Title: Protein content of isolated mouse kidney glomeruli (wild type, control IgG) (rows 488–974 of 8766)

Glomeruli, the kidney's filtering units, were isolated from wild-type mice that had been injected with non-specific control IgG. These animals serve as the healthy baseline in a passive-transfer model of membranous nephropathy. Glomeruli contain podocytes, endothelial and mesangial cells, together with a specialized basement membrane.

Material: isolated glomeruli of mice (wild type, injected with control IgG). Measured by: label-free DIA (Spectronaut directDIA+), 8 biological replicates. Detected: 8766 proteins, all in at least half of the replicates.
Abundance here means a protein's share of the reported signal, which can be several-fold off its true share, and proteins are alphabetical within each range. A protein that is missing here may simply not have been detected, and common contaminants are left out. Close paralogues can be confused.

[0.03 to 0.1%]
Apoa1 (Apolipoprotein A-I)
Cfl1 (Cofilin-1)
Cndp2 (Cytosolic non-specific dipeptidase)
Ctnna1 (Catenin alpha-1)
Ctsq (Cathepsin Q)
Cyc1 (Cytochrome c1, heme protein, mitochondrial)
Eng (Endoglin)
Etfdh (Electron transfer flavoprotein-ubiquinone oxidoreductase, mitochondrial)
Fh (Fumarate hydratase, mitochondrial)
Hdgf (Hepatoma-derived growth factor)
Hspa9 (Stress-70 protein, mitochondrial)
Ostf1 (Osteoclast-stimulating factor 1)
Pdha1 (Pyruvate dehydrogenase E1 component subunit alpha, somatic form, mitochondrial)
Pgm2 (Phosphopentomutase)
Rpl3 (Large ribosomal subunit protein uL3)
Rpl4 (Large ribosomal subunit protein uL4)
Samhd1 (Deoxynucleoside triphosphate triphosphohydrolase SAMHD1)
Selenbp1 (Methanethiol oxidase)
Serpinb1a (Leukocyte elastase inhibitor A)
Snrpd2 (Small nuclear ribonucleoprotein Sm D2)
Ssb (Lupus La protein homolog)
Sub1 (Activated RNA polymerase II transcriptional coactivator p15)
Uba1 (Ubiquitin-like modifier-activating enzyme 1)

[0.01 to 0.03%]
Abhd14b (Putative protein-lysine deacylase ABHD14B)
Abi1 (Abl interactor 1)
Acadl (Long-chain specific acyl-CoA dehydrogenase, mitochondrial)
Acadsb (Short/branched chain specific acyl-CoA dehydrogenase, mitochondrial)
Acadvl (Very long-chain specific acyl-CoA dehydrogenase, mitochondrial)
Ace (Angiotensin-converting enzyme)
Acot1 (Acyl-coenzyme A thioesterase 1)
Actr1a (Alpha-centractin)
Adam17 (Disintegrin and metalloproteinase domain-containing protein 17)
Add1 (Alpha-adducin)
Adk (Adenosine kinase)
Ak1 (Adenylate kinase isoenzyme 1)
Ak2 (Adenylate kinase 2, mitochondrial)
Ak3 (GTP:AMP phosphotransferase AK3, mitochondrial)
Aldh4a1 (Delta-1-pyrroline-5-carboxylate dehydrogenase, mitochondrial)
Alg1 (Chitobiosyldiphosphodolichol beta-mannosyltransferase)
Alpl (Alkaline phosphatase, tissue-nonspecific isozyme)
Aoc3 (Amine oxidase [copper-containing] 3)
Ap2a1 (AP-2 complex subunit alpha-1)
Ap2s1 (AP-2 complex subunit sigma)
Api5 (Apoptosis inhibitor 5)
Apmap (Adipocyte plasma membrane-associated protein)
Appl1 (DCC-interacting protein 13-alpha)
Arcn1 (Coatomer subunit delta)
Arf1 (ADP-ribosylation factor 1)
Arf6 (ADP-ribosylation factor 6)
Arhgap24 (Rho GTPase-activating protein 24)
As3mt (Arsenite methyltransferase)
Atox1 (Copper transport protein ATOX1)
Atp2b1 (Plasma membrane calcium-transporting ATPase 1)
Atp5if1 (ATPase inhibitor, mitochondrial)
Atp5pf (ATP synthase peripheral stalk subunit F6, mitochondrial)
Atp6v1a (V-type proton ATPase catalytic subunit A)
Atp6v1e1 (V-type proton ATPase subunit E 1)
Banf1 (Barrier-to-autointegration factor)
Bcat2 (Branched-chain-amino-acid aminotransferase, mitochondrial)
Bckdhb (2-oxoisovalerate dehydrogenase subunit beta, mitochondrial)
Blmh (Bleomycin hydrolase)
Blvra (Biliverdin reductase A)
Blvrb (Flavin reductase (NADPH))
Bphl (Serine hydrolase BPHL)
Bub3 (Mitotic checkpoint protein BUB3)
C4bpa (C4b-binding protein)
Ca2 (Carbonic anhydrase 2)
Calu (Calumenin)
Canx (Calnexin)
Carhsp1 (Calcium-regulated heat stable protein 1)
Caskin2 (Caskin-2)
Cat (Catalase)
Cct3 (T-complex protein 1 subunit gamma)
Cct4 (T-complex protein 1 subunit delta)
Cct5 (T-complex protein 1 subunit epsilon)
Cct6a (T-complex protein 1 subunit zeta)
Cct7 (T-complex protein 1 subunit eta)
Cct8 (T-complex protein 1 subunit theta)
Cd151 (CD151 antigen)
Cd200 (OX-2 membrane glycoprotein)
Cd36 (Platelet glycoprotein 4)
Cd38 (ADP-ribosyl cyclase/cyclic ADP-ribose hydrolase 1)
Cd81 (CD81 antigen)
Cd9 (CD9 antigen)
Cdc37 (Hsp90 co-chaperone Cdc37)
Cdc42bpa (Serine/threonine-protein kinase MRCK alpha)
Cep250 (Centrosome-associated protein CEP250)
Chchd3 (MICOS complex subunit Mic19)
Chmp4b (Charged multivesicular body protein 4b)
Chp1 (Calcineurin B homologous protein 1)
Ckap4 (Cytoskeleton-associated protein 4)
Ckb (Creatine kinase B-type)
Clic3 (Chloride intracellular channel protein 3)
Clta (Clathrin light chain A)
Cmpk1 (UMP-CMP kinase)
Cmpk2 (UMP-CMP kinase 2, mitochondrial)
Cmtm7 (CKLF-like MARVEL transmembrane domain-containing protein 7)
Cnn3 (Calponin-3)
Col18a1 (Collagen alpha-1(XVIII) chain)
Col4a1 (Collagen alpha-1(IV) chain)
Colec10 (Collectin-10)
Copa (Coatomer subunit alpha)
Copb2 (Coatomer subunit beta')
Cox5b (Cytochrome c oxidase subunit 5B, mitochondrial)
Cox6b1 (Cytochrome c oxidase subunit 6B1)
Cp (Ceruloplasmin)
Cpne1 (Copine-1)
Cpne3 (Copine-3)
Cpne8 (Copine-8)
Cpt1a (Carnitine O-palmitoyltransferase 1, liver isoform)
Cpt1b (Carnitine O-palmitoyltransferase 1, muscle isoform)
Crb2 (Protein crumbs homolog 2)
Crip1 (Cysteine-rich protein 1)
Crk (Adapter molecule crk)
Cryl1 (Lambda-crystallin homolog)
Csnk1a1 (Casein kinase I isoform alpha)
Ctbp2 (C-terminal-binding protein 2)
Ctnnb1 (Catenin beta-1)
Ctnnd1 (Catenin delta-1)
Cyb5a (Cytochrome b5)
Cyb5b (Cytochrome b5 type B)
Cyp20a1 (Cytochrome P450 20A1)
Dazap1 (DAZ-associated protein 1)
Dbnl (Drebrin-like protein)
Dcps (m7GpppX diphosphatase)
Dctn2 (Dynactin subunit 2)
Ddb1 (DNA damage-binding protein 1)
Ddn (Dendrin)
Ddost (Dolichyl-diphosphooligosaccharide--protein glycosyltransferase 48 kDa subunit)
Ddx1 (ATP-dependent RNA helicase DDX1)
Ddx3x (ATP-dependent RNA helicase DDX3X)
Ddx6 (Probable ATP-dependent RNA helicase DDX6)
Dhrs4 (Dehydrogenase/reductase SDR family member 4)
Dhx15 (ATP-dependent RNA helicase DHX15)
Dhx9 (ATP-dependent RNA helicase A)
Dlg1 (Disks large homolog 1)
Dnajc8 (DnaJ homolog subfamily C member 8)
Dnpep (Aspartyl aminopeptidase)
Dstn (Destrin)
Dusp3 (Dual specificity protein phosphatase 3)
Dync1li1 (Cytoplasmic dynein 1 light intermediate chain 1)
Ech1 (Delta(3,5)-Delta(2,4)-dienoyl-CoA isomerase, mitochondrial)
Echs1 (Enoyl-CoA hydratase, mitochondrial)
Eci1 (Enoyl-CoA delta isomerase 1, mitochondrial)
Eef1g (Elongation factor 1-gamma)
Efhd2 (EF-hand domain-containing protein D2)
Ehhadh (Peroxisomal bifunctional enzyme)
Eif2s1 (Eukaryotic translation initiation factor 2 subunit 1)
Eif2s3x (Eukaryotic translation initiation factor 2 subunit 3, X-linked)
Eif3a (Eukaryotic translation initiation factor 3 subunit A)
Eif3b (Eukaryotic translation initiation factor 3 subunit B)
Eif3c (Eukaryotic translation initiation factor 3 subunit C)
Eif3e (Eukaryotic translation initiation factor 3 subunit E)
Eif3l (Eukaryotic translation initiation factor 3 subunit L)
Eif4a3 (Eukaryotic initiation factor 4A-III)
Eif5a (Eukaryotic translation initiation factor 5A-1)
Elavl1 (ELAV-like protein 1)
Elmo2 (Engulfment and cell motility protein 2)
Eml1 (Echinoderm microtubule-associated protein-like 1)
Endod1 (Endonuclease domain-containing 1 protein)
Entpd1 (Ectonucleoside triphosphate diphosphohydrolase 1)
Epb41l5 (Band 4.1-like protein 5)
Eppk1 (Epiplakin)
Eps15l1 (Epidermal growth factor receptor substrate 15-like 1)
Erp44 (Endoplasmic reticulum resident protein 44)
Esam (Endothelial cell-selective adhesion molecule)
Esd (S-formylglutathione hydrolase)
Etfa (Electron transfer flavoprotein subunit alpha, mitochondrial)
Farp1 (FERM, ARHGEF and pleckstrin domain-containing protein 1)
Fgf1 (Fibroblast growth factor 1)
Fkbp4 (Peptidyl-prolyl cis-trans isomerase FKBP4)
Flot2 (Flotillin-2)
Flt4 (Vascular endothelial growth factor receptor 3)
Fmn1 (Formin-1)
Fmo1 (Flavin-containing monooxygenase 1)
Fn1 (Fibronectin)
Fnbp1l (Formin-binding protein 1-like)
Fubp1 (Far upstream element-binding protein 1)
Fus (RNA-binding protein FUS)
G6pdx (Glucose-6-phosphate 1-dehydrogenase X)
Gatd3 (Glutamine amidotransferase-like class 1 domain-containing protein 3, mitochondrial)
Gdi1 (Rab GDP dissociation inhibitor alpha)
Ggt1 (Glutathione hydrolase 1 proenzyme)
Gja5 (Gap junction alpha-5 protein)
Glg1 (Golgi apparatus protein 1)
Gm3776 (Glutathione S-transferase)
Gnai3 (Guanine nucleotide-binding protein G(i) subunit alpha-3)
Gnas (Guanine nucleotide-binding protein G(s) subunit alpha isoforms XLas)
Gpd2 (Glycerol-3-phosphate dehydrogenase, mitochondrial)
Gpr179 (G-protein coupled receptor 179)
Gpx4 (Phospholipid hydroperoxide glutathione peroxidase GPX4)
Gsr (Glutathione reductase, mitochondrial)
Gstp1 (Glutathione S-transferase P 1)
Gucy1b1 (Guanylate cyclase soluble subunit beta-1)
H2-Q4 (Histocompatibility 2, Q region locus 4)
Hcfc1 (Host cell factor 1)
Hdgfl3 (Hepatoma-derived growth factor-related protein 3)
Hdlbp (Vigilin)
Hibadh (3-hydroxyisobutyrate dehydrogenase, mitochondrial)
Hip1 (Huntingtin-interacting protein 1)
Hmga1 (High mobility group protein HMG-I/HMG-Y)
Hnrnpab (Heterogeneous nuclear ribonucleoprotein A/B)
Hnrnpd (Heterogeneous nuclear ribonucleoprotein D0)
Hnrnpr (Heterogeneous nuclear ribonucleoprotein R)
Hpcal1 (Hippocalcin-like protein 1)
Hsd17b10 (3-hydroxyacyl-CoA dehydrogenase type-2)
Hsd17b4 (Peroxisomal multifunctional enzyme type 2)
Hspa4 (Heat shock 70 kDa protein 4)
Idh3b (Isocitrate dehydrogenase)
Idh3g (Isocitrate dehydrogenase [NAD] subunit gamma 1, mitochondrial)
Ifitm3 (Interferon-induced transmembrane protein 3)
Igfbp7 (Insulin-like growth factor-binding protein 7)
Iigp1 (Interferon-inducible GTPase 1)
Ilf3 (Interleukin enhancer-binding factor 3)
Impa1 (Inositol monophosphatase 1)
Isg15 (Ubiquitin-like protein ISG15)
Isyna1 (Inositol-3-phosphate synthase 1)
Itga4 (Integrin alpha-4)
Itga6 (Integrin alpha-6)
Itgav (Integrin alpha-V)
Ivd (Isovaleryl-CoA dehydrogenase, mitochondrial)
Jam3 (Junctional adhesion molecule C)
Jup (Junction plakoglobin)
Kank3 (KN motif and ankyrin repeat domain-containing protein 3)
Kank4 (KN motif and ankyrin repeat domain-containing protein 4)
Kctd12b (Potassium channel tetramerisation domain containing 12b)
Kctd16 (BTB/POZ domain-containing protein KCTD16)
Khdrbs1 (KH domain-containing, RNA-binding, signal transduction-associated protein 1)
Khsrp (Far upstream element-binding protein 2)
Kif5b (Kinesin-1 heavy chain)
Kpnb1 (Importin subunit beta-1)
Lama1 (Laminin subunit alpha-1)
Lama2 (Laminin subunit alpha-2)
Lama3 (Laminin subunit alpha-3)
Lamp2 (Lysosome-associated membrane glycoprotein 2)
Lbr (Delta(14)-sterol reductase LBR)
Ldhd (Probable D-lactate dehydrogenase, mitochondrial)
Lgals9 (Galectin-9)
Lima1 (LIM domain and actin-binding protein 1)
Lims2 (LIM and senescent cell antigen-like-containing domain protein 2)
Lman1 (Protein ERGIC-53)
Lman2 (Vesicular integral-membrane protein VIP36)
Lonp1 (Lon protease homolog, mitochondrial)
Lpp (Lipoma-preferred partner homolog)
Lrp1 (Prolow-density lipoprotein receptor-related protein 1)
Lrrc59 (Leucine-rich repeat-containing protein 59)
Lyn (Tyrosine-protein kinase Lyn)
Lypla1 (Acyl-protein thioesterase 1)
M6pr (Cation-dependent mannose-6-phosphate receptor)
Macf1 (Microtubule-actin cross-linking factor 1, isoforms 1/2/3/4)
Macroh2a2 (Core histone macro-H2A.2)
Mapk3 (Mitogen-activated protein kinase 3)
Mapre1 (Microtubule-associated protein RP/EB family member 1)
Mapt (Microtubule-associated protein tau)
Mbl1 (Mannose-binding protein A)
Mcam (Cell surface glycoprotein MUC18)
Mdn1 (Midasin)
Mertk (Tyrosine-protein kinase Mer)
Mme (Neprilysin)
Mprip (Myosin phosphatase Rho-interacting protein)
Mrps25 (Small ribosomal subunit protein mS25)
Mtdh (Protein LYRIC)
Mug1 (Murinoglobulin-1)
Mvp (Major vault protein)
Myadm (Myeloid-associated differentiation marker)
Myo10 (Unconventional myosin-X)
Myo1b (Unconventional myosin-Ib)
Myo1e (Unconventional myosin-Ie)
Myo1f (Unconventional myosin-If)
Naca (Nascent polypeptide-associated complex subunit alpha, muscle-specific form)
Nampt (Nicotinamide phosphoribosyltransferase)
Napa (Alpha-soluble NSF attachment protein)
Nckap1 (Nck-associated protein 1)
Ndufa10 (NADH dehydrogenase [ubiquinone] 1 alpha subcomplex subunit 10, mitochondrial)
Ndufa4 (Cytochrome c oxidase subunit NDUFA4)
Ndufa8 (NADH dehydrogenase [ubiquinone] 1 alpha subcomplex subunit 8)
Ndufa9 (NADH dehydrogenase [ubiquinone] 1 alpha subcomplex subunit 9, mitochondrial)
Ndufb11 (NADH dehydrogenase [ubiquinone] 1 beta subcomplex subunit 11, mitochondrial)
Ndufb3 (NADH dehydrogenase [ubiquinone] 1 beta subcomplex subunit 3)
Ndufb7 (NADH dehydrogenase [ubiquinone] 1 beta subcomplex subunit 7)
Ndufs2 (NADH dehydrogenase [ubiquinone] iron-sulfur protein 2, mitochondrial)
Ndufs3 (NADH dehydrogenase [ubiquinone] iron-sulfur protein 3, mitochondrial)
Ndufs4 (NADH dehydrogenase [ubiquinone] iron-sulfur protein 4, mitochondrial)
Ndufs7 (NADH dehydrogenase [ubiquinone] iron-sulfur protein 7, mitochondrial)
Ndufs8 (NADH dehydrogenase [ubiquinone] iron-sulfur protein 8, mitochondrial)
Niban2 (Protein Niban 2)
Nipsnap2 (Protein NipSnap homolog 2)
Nme1 (Nucleoside diphosphate kinase A)
Nop56 (Nucleolar protein 56)
Npm1 (Nucleophosmin)
Npr1 (Atrial natriuretic peptide receptor 1)
Nsf (Vesicle-fusing ATPase)
Nsfl1c (NSFL1 cofactor p47)
Nucb1 (Nucleobindin-1)
Nudt19 (Acyl-coenzyme A diphosphatase NUDT19)
Numa1 (Nuclear mitotic apparatus protein 1)
Numb (Protein numb homolog)
Numbl (Numb-like protein)
Nup133 (Nuclear pore complex protein Nup133)
Oat (Ornithine aminotransferase, mitochondrial)
Oxct1 (Succinyl-CoA:3-ketoacid coenzyme A transferase 1, mitochondrial)
Pa2g4 (Proliferation-associated protein 2G4)
Pacsin2 (Protein kinase C and casein kinase substrate in neurons protein 2)
Pafah1b1 (Platelet-activating factor acetylhydrolase IB subunit beta)
Pafah1b2 (Platelet-activating factor acetylhydrolase IB subunit alpha2)
Pak2 (Serine/threonine-protein kinase PAK 2)
Palld (Palladin)
Pals1 (Protein PALS1)
Pard3b (Partitioning defective 3 homolog B)
Pawr (PRKC apoptosis WT1 regulator protein)
Pc (Pyruvate carboxylase, mitochondrial)
Pcca (Propionyl-CoA carboxylase alpha chain, mitochondrial)
Pdcd10 (Programmed cell death protein 10)
Pdcd6ip (Programmed cell death 6-interacting protein)
Pdia4 (Protein disulfide-isomerase A4)
Pdia6 (Protein disulfide-isomerase A6)
Pfas (Phosphoribosylformylglycinamidine synthase)
Pgd (6-phosphogluconate dehydrogenase, decarboxylating)
Pgls (6-phosphogluconolactonase)
Pgp (Glycerol-3-phosphate phosphatase)
Pgrmc1 (Membrane-associated progesterone receptor component 1)
Pgrmc2 (Membrane-associated progesterone receptor component 2)
Phb1 (Prohibitin 1)
Pi16 (Peptidase inhibitor 16)
Picalm (Phosphatidylinositol-binding clathrin assembly protein)
Pitpnb (Phosphatidylinositol transfer protein beta isoform)
Plcb3 (1-phosphatidylinositol 4,5-bisphosphate phosphodiesterase beta-3)
Plscr3 (Phospholipid scramblase 3)
Plxnb2 (Plexin-B2)
Pnp (Purine nucleoside phosphorylase)
Ppp1cb (Serine/threonine-protein phosphatase PP1-beta catalytic subunit)
Ppp2ca (Serine/threonine-protein phosphatase 2A catalytic subunit alpha isoform)
Prdx3 (Thioredoxin-dependent peroxide reductase, mitochondrial)
Prdx5 (Peroxiredoxin-5, mitochondrial)
Prkcsh (Glucosidase 2 subunit beta)
Prpf19 (Pre-mRNA-processing factor 19)
Psma2 (Proteasome subunit alpha type-2)
Psma3 (Proteasome subunit alpha type-3)
Psma5 (Proteasome subunit alpha type-5)
Psma6 (Proteasome subunit alpha type-6)
Psmb1 (Proteasome subunit beta type-1)
Psmb10 (Proteasome subunit beta type-10)
Psmb2 (Proteasome subunit beta type-2)
Psmb3 (Proteasome subunit beta type-3)
Psmb4 (Proteasome subunit beta type-4)
Psmb6 (Proteasome subunit beta type-6)
Psmc1 (26S proteasome regulatory subunit 4)
Psmd13 (26S proteasome non-ATPase regulatory subunit 13)
Psme1 (Proteasome activator complex subunit 1)
Psme2 (Proteasome activator complex subunit 2)
Ptbp1 (Polypyrimidine tract-binding protein 1)
Ptgs1 (Prostaglandin G/H synthase 1)
Ptk2 (Focal adhesion kinase 1)
Ptma (Prothymosin alpha)
Purb (Transcriptional regulator protein Pur-beta)
Pus7l (Pseudouridylate synthase PUS7L)
Pygb (Glycogen phosphorylase, brain form)
Qdpr (Dihydropteridine reductase)
QNG1 (Queuosine 5'-phosphate N-glycosylase/hydrolase)
Rab10 (Ras-related protein Rab-10)
Rab18 (Ras-related protein Rab-18)
Rab21 (Ras-related protein Rab-21)
Rab2a (Ras-related protein Rab-2A)
Rab3d (Ras-related protein Rab-3D)
Rack1 (Small ribosomal subunit protein RACK1)
Rad23b (UV excision repair protein RAD23 homolog B)
Rala (Ras-related protein Ral-A)
Rap2a (Ras-related protein Rap-2a)
Rasip1 (Ras-interacting protein 1)
Rbbp4 (Histone-binding protein RBBP4)
Rbbp9 (Serine hydrolase RBBP9)
Rbmx (RNA-binding motif protein, X chromosome)
Rcc1 (Regulator of chromosome condensation)
Ren1 (Renin-1)
Rhob (Rho-related GTP-binding protein RhoB)
Rnf213 (E3 ubiquitin-protein ligase RNF213)
Rnh1 (Ribonuclease inhibitor)
Rock2 (Rho-associated protein kinase 2)
Rpl19 (Large ribosomal subunit protein eL19)
Rpl21 (Large ribosomal subunit protein eL21)
Rpl23 (Large ribosomal subunit protein uL14)
Rpl23a (Large ribosomal subunit protein uL23)
Rpl24 (Large ribosomal subunit protein eL24)
Rpl28 (Large ribosomal subunit protein eL28)
Rpl30 (Large ribosomal subunit protein eL30)
Rpl36a (Large ribosomal subunit protein eL42)
Rpl9 (Large ribosomal subunit protein uL6)
Rplp2 (Large ribosomal subunit protein P2)
Rpn2 (Dolichyl-diphosphooligosaccharide--protein glycosyltransferase subunit 2)
Rps17 (Small ribosomal subunit protein eS17)
Rps21 (Small ribosomal subunit protein eS21)
Rps27l (Small ribosomal subunit protein eS27-like)
Rps7 (Small ribosomal subunit protein eS7)
Rrbp1 (Ribosome-binding protein 1)
Ruvbl1 (RuvB-like 1)
Sacm1l (Phosphatidylinositol-3-phosphatase SAC1)
Sarnp (SAP domain-containing ribonucleoprotein)
Sars1 (Serine--tRNA ligase, cytoplasmic)
Sbds (Ribosome maturation protein SBDS)
Scp2 (Sterol carrier protein 2)
Sec24c (Sec24 related gene family, member C (S. cerevisiae))
Septin4 (Septin-4)
Septin8 (Septin-8)
Septin9 (Septin-9)
Sf3b1 (Splicing factor 3B subunit 1)
Sf3b2 (Splicing factor 3B subunit 2)
Sh3bgrl (Adapter Sh3bgrl)
Sh3bgrl2 (SH3 domain-binding glutamic acid-rich-like protein 2)
Shank3 (SH3 and multiple ankyrin repeat domains protein 3)
Shmt2 (Serine hydroxymethyltransferase, mitochondrial)
Sipa1 (Signal-induced proliferation-associated protein 1)
Skp1 (S-phase kinase-associated protein 1)
Slc12a2 (Solute carrier family 12 member 2)
Slc25a11 (Mitochondrial 2-oxoglutarate/malate carrier protein)
Slc25a12 (Electrogenic aspartate/glutamate antiporter SLC25A12, mitochondrial)
Slc25a24 (Mitochondrial adenyl nucleotide antiporter SLC25A24)
Slc27a2 (Long-chain fatty acid transport protein 2)
Slc9a3 (Sodium/hydrogen exchanger 3)
Snd1 (Staphylococcal nuclease domain-containing protein 1)
Snrpb (Small nuclear ribonucleoprotein-associated protein B)
Snx3 (Sorting nexin-3)
Snx5 (Sorting nexin-5)
Snx6 (Sorting nexin-6)
Snx9 (Sorting nexin-9)
Sod2 (Superoxide dismutase [Mn], mitochondrial)
Sorbs3 (Vinexin)
Sord (Sorbitol dehydrogenase)
Sp100 (Nuclear autoantigen Sp-100)
Spr (Sepiapterin reductase)
Spta1 (Spectrin alpha chain, erythrocytic 1)
Srgap1 (SLIT-ROBO Rho GTPase-activating protein 1)
Srsf2 (Serine/arginine-rich splicing factor 2)
St13 (Hsc70-interacting protein)
Stat1 (Signal transducer and activator of transcription 1)
Stat3 (Signal transducer and activator of transcription 3)
Steap3 (Metalloreductase STEAP3)
Stip1 (Stress-induced-phosphoprotein 1)
Stxbp1 (Syntaxin-binding protein 1)
Stxbp3 (Syntaxin-binding protein 3)
Suclg1 (Succinate--CoA ligase [ADP/GDP-forming] subunit alpha, mitochondrial)
Suclg2 (Succinate--CoA ligase [GDP-forming] subunit beta, mitochondrial)
Sult1d1 (Sulfotransferase 1 family member D1)
Susd2 (Sushi domain-containing protein 2)
Syncrip (Heterogeneous nuclear ribonucleoprotein Q)
Syne1 (Nesprin-1)
Tagln (Transgelin)
Tardbp (TAR DNA-binding protein 43)
Tbc1d2b (TBC1 domain family member 2B)
Tcp1 (T-complex protein 1 subunit alpha)
Tek (Angiopoietin-1 receptor)
Tfg (TFG protein)
Tgfb1i1 (Transforming growth factor beta-1-induced transcript 1 protein)
Tinag (Tubulo-interstitial nephritis antigen)
Tjp2 (Tight junction protein 2)
Tma7 (Translation machinery-associated protein 7)
Tmem43 (Transmembrane protein 43)
Top2b (DNA topoisomerase 2-beta)
Tpd52l2 (Tumor protein D54)
Tpp1 (Tripeptidyl-peptidase 1)
Tspan5 (Tetraspanin-5)
Tspan9 (Tetraspanin-9)
Tuba1c (Tubulin alpha-1C chain)
Tubb2b (Tubulin beta-2B chain)
Twf1 (Twinfilin-1)
Twf2 (Twinfilin-2)
Txlna (Alpha-taxilin)
Txndc17 (Thioredoxin domain-containing protein 17)
Txnl1 (Thioredoxin-like protein 1)
U2af2 (Splicing factor U2AF 65 kDa subunit)
U2surp (U2 snRNP-associated SURP motif-containing protein)
Uba2 (SUMO-activating enzyme subunit 2)
Ube2i (SUMO-conjugating enzyme UBC9)
Ube2n (Ubiquitin-conjugating enzyme E2 N)
Uggt1 (UDP-glucose:glycoprotein glucosyltransferase 1)
Upp1 (Uridine phosphorylase 1)
Uqcrb (Cytochrome b-c1 complex subunit 7)
Uqcrc2 (Cytochrome b-c1 complex subunit 2, mitochondrial)
Uqcrfs1 (Cytochrome b-c1 complex subunit Rieske, mitochondrial)
Uqcrh (Cytochrome b-c1 complex subunit 6, mitochondrial)
Vasp (Vasodilator-stimulated phosphoprotein)
Vat1 (Synaptic vesicle membrane protein VAT-1 homolog)
Vtn (Vitronectin)
Vwa5a (von Willebrand factor A domain-containing protein 5A)
Wars1 (Tryptophan--tRNA ligase, cytoplasmic)
Wasf2 (Actin-binding protein WASF2)
Wasl (Actin nucleation-promoting factor WASL)
Yes1 (Tyrosine-protein kinase Yes)